Title: Sphingoid bases and their phosphates in plasma of healthy male rats

Plasma was taken with heparin from saline-treated control male Sprague-Dawley rats. Free sphingoid bases, their 1-phosphates and a hexosylsphingosine were measured by targeted LC-MS/MS.

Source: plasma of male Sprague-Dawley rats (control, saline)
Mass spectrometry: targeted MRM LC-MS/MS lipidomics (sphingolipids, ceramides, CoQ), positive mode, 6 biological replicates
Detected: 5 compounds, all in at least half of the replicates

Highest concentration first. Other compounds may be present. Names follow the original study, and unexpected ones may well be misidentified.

S1P 18:1;O2; S1P 18:0;O2; Sph 18:1;O2; Sph 18:0;O2; HexSph 18:1;O2.

Sphingosine-1-phosphate is the leading species, followed by its saturated analogue, as expected for plasma. Red cells and endothelium are the main sources of plasma S1P and platelets release it on activation, so hemolysis or platelet activation during collection can affect its level.